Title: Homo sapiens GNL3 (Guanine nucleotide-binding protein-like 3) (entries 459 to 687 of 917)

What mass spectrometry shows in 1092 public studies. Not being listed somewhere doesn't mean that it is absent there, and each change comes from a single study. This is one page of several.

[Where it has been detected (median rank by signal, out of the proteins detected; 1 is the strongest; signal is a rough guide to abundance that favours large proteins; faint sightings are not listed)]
- Hep3B2.1-7 cells [no. 2200 of 6600 (1 study)]
- RT-112 cells [no. 1400 of 2600 (2 studies, 1100 to 1600)]
- iPSC-derived cardioids [no. 1800 of 4600 (1 study)]
- prostate tumor xenograft [no. 1000 of 1500 (1 study)]
- BEAS-2B cells [no. 1900 of 5100 (2 studies, 1600 to 2300)]
- pancreatic islets [no. 2100 of 5800 (2 studies, 1500 to 2600)]
- skeletal muscle fibers [no. 1300 of 2400 (1 study)]
- SUIT-2 cells [no. 1300 of 2300 (2 studies, 1100 to 1500)]
- A549-ACE2 cells (Homo sapiens with Severe acute respiratory syndrome-related coronavirus) [no. 2100 of 5700 (1 study)]
- hCMEC/D3 cells [no. 2000 of 5500 (2 studies, 1600 to 2400)]
- NBL-S cells [no. 1700 of 3900 (1 study)]
- exocrine pancreas [no. 2100 of 5800 (2 studies, 1700 to 2500)]
- NLF cells [no. 1600 of 3600 (1 study)]
- SGBS preadipocytes [no. 1400 of 2600 (1 study)]
- bone marrow plasma cells [no. 1700 of 3900 (1 study)]
- cerebral organoids [no. 2200 of 6100 (6 studies, 730 to 4000)]
- HPNE cells [no. 2000 of 4900 (1 study)]
- cervical squamous cell carcinoma cells [no. 2200 of 6300 (1 study)]
- intestinal organoid monolayers (Homo sapiens with microbial community) [no. 2200 of 6300 (1 study)]
- ALL-SIL cells [no. 1600 of 3300 (1 study)]
- astrocytes (Homo sapiens with Severe acute respiratory syndrome coronavirus 2) [no. 2100 of 5600 (1 study)]
- epidermis of skin equivalent [no. 1700 of 3700 (1 study)]
- NCI-H1650 cells [no. 1600 of 3300 (1 study)]
- lung tumor [no. 2300 of 6600 (3 studies, 1900 to 2700)]
- HSB-2 cells [no. 1600 of 3300 (1 study)]
- activated CD4+ T cells [no. 1700 of 3400 (1 study)]
- CCRF-CEM cells [no. 1700 of 3600 (1 study)]
- OKF6/TERT1 cells [no. 1800 of 4100 (1 study)]
- SUP-T1 cells [no. 1500 of 2700 (2 studies)]
- induced hepatocytes [no. 2200 of 5900 (1 study)]
- COR-L24 cells [no. 2600 of 8500 (1 study)]
- jejunal enteroids [no. 2300 of 6700 (1 study)]
- bone marrow stromal stem cells [no. 1700 of 3700 (1 study)]
- H1975 cells [no. 1600 of 3000 (1 study)]
- medulloblastoma tumor [no. 2600 of 8300 (1 study)]
- patient-derived tumoroids [no. 2400 of 6600 (1 study)]
- THP-1 cells (Homo sapiens with Mycobacterium marinum) [no. 1600 of 3100 (1 study)]
- HepaRG cells [no. 1400 of 2200 (1 study)]
- urothelial tumor cells [no. 1800 of 3700 (1 study)]
- induced neurons [no. 2200 of 5900 (5 studies, 1500 to 3700)]
- NCI-H838 cells [no. 1600 of 3100 (1 study)]
- Ewing sarcoma cells [no. 2500 of 7300 (1 study)]
- HPB-ALL cells [no. 1700 of 3200 (1 study)]
- RPTEC/TERT1 cells [no. 1700 of 3300 (2 studies, 1200 to 2100)]
- adipose-derived stem cells [no. 1600 of 3100 (1 study)]
- liver metastasis [no. 2500 of 7000 (1 study)]
- double-positive cells [no. 2200 of 5800 (1 study)]
- HPDE cells [no. 1500 of 2500 (1 study)]
- foreskin fibroblasts [no. 2100 of 5100 (2 studies)]
- ovarian tumor [no. 2500 of 7300 (3 studies, 1500 to 2600)]
- transplanted colon organoids [no. 2000 of 4700 (1 study)]
- U251 cells [no. 2200 of 5400 (3 studies, 1300 to 2500)]
- bone marrow mesenchymal stromal cells [no. 2100 of 4800 (2 studies, 1700 to 2400)]
- PEER cells [no. 1700 of 3400 (1 study)]
- HK-2 cells [no. 2000 of 4600 (2 studies, 1300 to 2800)]
- enteroids [no. 2400 of 6300 (1 study)]
- lung adenocarcinoma cells [no. 2600 of 7100 (2 studies, 300 to 4800)]
- H1688 cells [no. 1400 of 2200 (1 study)]
- amniotic fluid cells [no. 1600 of 2700 (1 study)]
- brain microvascular endothelial cells [no. 2100 of 4900 (5 studies, 2000 to 2600)]
- lung [no. 2200 of 5300 (6 studies, 600 to 4100)]
- induced regulatory T cells [no. 1800 of 3500 (1 study)]
- neurons [no. 2300 of 5800 (1 study)]
- PNT1A cells [no. 2200 of 5300 (1 study)]
- iPSC-derived microglia [no. 2500 of 6700 (2 studies, 2300 to 2700)]
- intestinal epithelial cell monolayers [no. 2300 of 5500 (1 study)]
- mammary xenograft tumor (Homo sapiens with Mus musculus) [no. 2800 of 8100 (1 study)]
- SCC61 cells [no. 1800 of 3300 (1 study)]
- placenta barrier model [no. 2600 of 7000 (1 study)]
- cardiac microtissue [no. 1800 of 3300 (1 study)]
- NCI-H292 cells [no. 1400 of 2000 (1 study)]
- granulosa cells [no. 2100 of 4600 (3 studies, 1900 to 2200)]
- SU-DIPGXIII cells [no. 1600 of 2600 (1 study)]
- BeWo b30 cells [no. 2000 of 4000 (1 study)]
- epithelial cells [no. 1700 of 2900 (1 study)]
- intracellular in epithelial cells (Pseudomonas aeruginosa with Homo sapiens) [no. 2000 of 4200 (1 study)]
- OCI cells [no. 1700 of 2900 (1 study)]
- colon [no. 2400 of 5600 (2 studies, 2100 to 2600)]
- dermal fibroblasts [no. 2400 of 5800 (7 studies, 1200 to 4000)]
- liver spheroids [no. 2500 of 5900 (1 study)]
- UPMM2 cells [no. 1800 of 3000 (1 study)]
- OE33 cells [no. 2200 of 4600 (2 studies, 2000 to 2400)]
- CD3+ T cells [no. 1800 of 3100 (1 study)]
- pancreatic tumor [no. 2900 of 8200 (2 studies)]
- ovarian carcinoma [no. 2100 of 4400 (1 study)]
- iPSC-derived dopaminergic neurons [no. 3000 of 8800 (1 study)]
- NUGC cells [no. 1500 of 2200 (1 study)]
- CD4+ CAR-T cells [no. 2300 of 5100 (1 study)]
- meibomian gland carcinoma cells [no. 2000 of 3800 (1 study)]
- conventional CD4+ T cells [no. 1800 of 3000 (1 study)]
- skin organoid epidermis [no. 2800 of 7100 (1 study)]
- ERα-CALUX cells [no. 2300 of 4700 (1 study)]
- microglia [no. 2800 of 7200 (1 study)]
- left ventricle [no. 2400 of 5000 (1 study)]
- synovial fibroblasts [no. 2600 of 6000 (1 study)]
- astrocytes [no. 2300 of 4800 (2 studies, 2000 to 2600)]
- Hs 766T cells [no. 1600 of 2400 (2 studies, 1500 to 1800)]
- choroid plexus organoids [no. 2700 of 6300 (1 study)]
- neural stem cell spheroids [no. 1800 of 2600 (1 study)]
- KARPAS-45 cells [no. 2000 of 3400 (1 study)]
- iPSC-derived retinal pigment epithelium [no. 3000 of 7600 (1 study)]
- iPSC-derived myoblasts [no. 2600 of 5700 (1 study)]
- regulatory T cells [no. 1900 of 3100 (1 study)]
- iPSC-derived macrophages [no. 3000 of 7200 (2 studies, 2600 to 3300)]
- BT40 cells [no. 2400 of 4600 (1 study)]
- prostate cancer organoids [no. 3000 of 7100 (1 study)]
- podocytes [no. 1900 of 2900 (1 study)]
- HPAF-II cells [no. 2500 of 4900 (1 study)]
- right atrium [no. 2600 of 5300 (1 study)]
- Tig120 fibroblasts [no. 2100 of 3500 (1 study)]
- skeletal muscle myotubes [no. 2100 of 3400 (2 studies, 1900 to 2300)]
- stem cell-derived islets [no. 2500 of 4700 (1 study)]
- kidney organoids [no. 2200 of 3800 (2 studies, 1800 to 2700)]
- tonsil [no. 2600 of 5000 (1 study)]
- pancreatic neuroendocrine neoplasm [no. 3000 of 7000 (1 study)]
- patient-derived glioblastoma cells [no. 2300 of 4100 (1 study)]
- HFF-1 cells (Homo sapiens with Monkeypox virus) [no. 2000 of 3000 (1 study)]
- pancreas [no. 2900 of 6200 (3 studies, 2200 to 3000)]
- limbal epithelial stem cells [no. 2400 of 4100 (1 study)]
- endothelial cells [no. 2400 of 4300 (1 study)]
- cartilage chondrocytes [no. 2100 of 3100 (1 study)]
- KGN cells [no. 2400 of 4100 (3 studies, 2100 to 2400)]
- oral squamous cell carcinoma [no. 2500 of 4600 (1 study)]
- IMR-90 cells [no. 3200 of 7500 (1 study)]
- PeTa cells [no. 2300 of 3700 (1 study)]
- myoblasts [no. 2200 of 3400 (1 study)]
- Capan-2 cells [no. 2700 of 4900 (1 study)]
- chronic lymphocytic leukemia cells [no. 2400 of 4000 (2 studies, 2200 to 2700)]
- left atrium [no. 2800 of 5300 (1 study)]
- iPSC-derived midbrain dopaminergic neurons [no. 3200 of 6800 (2 studies, 3100 to 3200)]
- colorectal adenoma [no. 2800 of 5200 (2 studies, 1900 to 3600)]
- LOUCY cells [no. 2300 of 3600 (1 study)]
- thymus [no. 2100 of 3100 (1 study)]
- coronary artery smooth muscle cells [no. 2400 of 3700 (2 studies, 2300 to 2400)]
- retinal pigment epithelium [no. 3300 of 7100 (1 study)]
- head and neck squamous cell carcinoma tumor [no. 3800 of 9200 (1 study)]
- nasal epithelium ALI culture (Homo sapiens with Severe acute respiratory syndrome coronavirus 2) [no. 2600 of 4300 (1 study)]
- dermal lymphatic endothelial cells [no. 2700 of 4600 (1 study)]
- WaGa cells (Homo sapiens with Merkel cell polyomavirus) [no. 2600 of 4200 (1 study)]
- vertebra bone marrow [no. 2900 of 5400 (1 study)]
- 2-cell embryo [no. 3100 of 6100 (1 study)]
- bone marrow mesenchymal progenitor cells [no. 2400 of 3500 (1 study)]
- nasal epithelium ALI culture [no. 2600 of 4300 (1 study)]
- exocrine pancreas parenchyma [no. 3100 of 5900 (1 study)]
- endometrium [no. 2600 of 4000 (1 study)]
- peripheral blood mononuclear cells [no. 3200 of 6100 (4 studies, 2900 to 4000)]
- hepatocytes [no. 3000 of 5200 (2 studies, 2600 to 3400)]
- blastocyst [no. 3100 of 5800 (1 study)]
- LX-2 cells [no. 3500 of 7300 (2 studies, 2900 to 4100)]
- LGG275 astrocytoma cells [no. 3000 of 5300 (1 study)]
- testis [no. 3200 of 5700 (1 study)]
- craniopharyngioma [no. 3000 of 5300 (1 study)]
- lung microvascular endothelial cells [no. 2800 of 4600 (1 study)]
- dentate gyrus [no. 3000 of 4900 (1 study)]
- peripheral blood leukocytes [no. 2700 of 4100 (1 study)]
- bronchial epithelial cells [no. 2900 of 4600 (2 studies, 2100 to 3700)]
- pluripotent stem cell-derived neurons [no. 2800 of 4100 (1 study)]
- vertebra [no. 3300 of 5700 (1 study)]
- cardiac organoids [no. 3200 of 5100 (2 studies, 2500 to 3900)]
- liver [no. 3200 of 5200 (4 studies, 2900 to 3500)]
- monocyte-derived macrophages [no. 3500 of 5800 (3 studies, 1000 to 3800)]
- urinary bladder [no. 3100 of 4600 (1 study)]
- cortical organoids [no. 3200 of 4900 (4 studies, 2000 to 4000)]
- germinal vesicle oocytes [no. 3600 of 6000 (1 study)]
- colon goblet cells [no. 4000 of 6800 (1 study)]
- brain organoids (Homo sapiens with Oropouche virus) [no. 3600 of 5200 (1 study)]
- pelvis bone marrow [no. 3700 of 5500 (1 study)]
- pelvis [no. 3700 of 5400 (1 study)]
- kidney [no. 4000 of 6400 (1 study)]
- prefrontal cortex [no. 5500 of 8500 (1 study)]

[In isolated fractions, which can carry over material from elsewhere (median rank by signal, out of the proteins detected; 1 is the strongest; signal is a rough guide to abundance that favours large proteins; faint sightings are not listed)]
- HEK293T cells, microsomes [no. 130 of 6400 (1 study)]
- H1299 cells, nuclear inclusions [no. 120 of 3300 (1 study)]
- HEK293 cells, chromatin [no. 160 of 4500 (1 study)]
- HCT116 cells, nucleoli [no. 77 of 970 (1 study)]
- foreskin fibroblasts, nucleus [no. 200 of 4500 (1 study)]
- HEK293 cells, polysome fractions 11-20 [no. 150 of 2300 (1 study)]
- RPE1 cells, chromatin [no. 240 of 4600 (1 study)]
- HEK293 cells, polysome fractions 9-10 [no. 240 of 2900 (1 study)]
- Huh7 cells, nucleus [no. 310 of 4200 (1 study)]
- fibroblasts, nucleus [no. 400 of 6600 (1 study)]
- HEK293F cells, sucrose cushion pellet [no. 220 of 2000 (1 study)]
- fibroblasts, nucleus (Homo sapiens with Murine respirovirus) [no. 410 of 6600 (1 study)]
- PC-3 cells, membranes [no. 370 of 4600 (1 study)]
- HCT116 cells, nucleus [no. 340 of 3100 (4 studies, 160 to 510)]
- rhabdomyosarcoma cells, membranes [no. 420 of 4500 (1 study)]
- T128 cells, cell surface [no. 340 of 2800 (1 study)]
- RPE1 cells, DNA-protein cross-links [no. 300 of 2200 (1 study)]
- HEK293 cells, Sarkosyl-soluble fraction [no. 380 of 3300 (1 study)]
- MDA-MB-231 cells, nucleus [no. 460 of 4600 (1 study)]
- Jurkat cells, nucleus [no. 290 of 1900 (1 study)]
- HAP1 cells, nucleus [no. 330 of 2400 (1 study)]
- RS4;11 cells, cell surface [no. 370 of 2600 (1 study)]
- KBM-7 cells, chromatin [no. 420 of 3200 (1 study)]
- PNT2 cells, membranes [no. 430 of 3000 (1 study)]
- engineered vascular tissue, ECM-enriched extract (guanidine) [no. 700 of 7800 (1 study)]
- Huh7 cells, polysomes (Homo sapiens with Poliovirus) [no. 250 of 990 (1 study)]
- Huh7 cells, polysomes (Homo sapiens with Dengue virus) [no. 240 of 880 (1 study)]
- Huh7 cells, polysomes [no. 260 of 990 (1 study)]
- ARH-77 cells, cell surface [no. 420 of 2500 (1 study)]
- Huh7 cells, polysomes (Homo sapiens with Zika virus) [no. 260 of 960 (1 study)]
- HL-60 cells, nucleus [no. 360 of 1600 (2 studies, 260 to 460)]
- HEK293F cells, nucleus [no. 660 of 5100 (1 study)]
- U2OS cells, microtubule-enriched residue [no. 490 of 2800 (1 study)]
- U2OS cells, chromatin [no. 580 of 3600 (2 studies, 290 to 880)]
- U2OS cells, nucleus [no. 560 of 3100 (1 study)]
- AMO-1 cells, cell surface [no. 560 of 3000 (2 studies)]
- KOPN-8 cells, cell surface [no. 480 of 2100 (1 study)]
- PC-3 cells, extracellular vesicles [no. 620 of 3600 (1 study)]
- HEK293T cells, extracellular vesicles [no. 670 of 4200 (1 study)]
- naive pluripotent stem cells, chromatin [no. 780 of 5600 (1 study)]
- HEK293 cells, nucleoplasm [no. 660 of 3700 (2 studies, 360 to 960)]
- BLaER1 cells, chromatin [no. 800 of 4800 (1 study)]
- HCT116 cells, membranes [no. 570 of 2400 (1 study)]
- EBV B lymphoblastoid cells, cell surface [no. 610 of 2700 (1 study)]
- BEAS-2B cells, nucleus [no. 710 of 3600 (1 study)]
- SK-BR-3 cells, membranes [no. 610 of 2500 (1 study)]
- BEL-1 cells, cell surface [no. 600 of 2300 (1 study)]
- SUP-B15 cells, cell surface [no. 610 of 2300 (1 study)]
- BV-173 cells, cell surface [no. 640 of 2500 (1 study)]
- SEM cells, cell surface [no. 620 of 2400 (1 study)]
- REH cells, cell surface [no. 620 of 2300 (1 study)]
- iPSC-derived cardiac fibroblast matrix, decellularized extracellular matrix [no. 1000 of 5700 (1 study)]
- IMR-90 cells, insoluble fraction [no. 1200 of 7300 (1 study)]
- RPMI 8226 cells, cell surface [no. 810 of 3400 (1 study)]
- HEK293 cells, soluble fraction [no. 940 of 4300 (1 study)]
- metastatic melanoma tissue, extracellular vesicles [no. 1100 of 6000 (1 study)]
- NGP cells, plasma membrane [no. 1100 of 5500 (1 study)]
- SU-DHL-5 cells, chromatin [no. 860 of 3400 (1 study)]
- HCT116 cells, cytoplasm [no. 850 of 3200 (1 study)]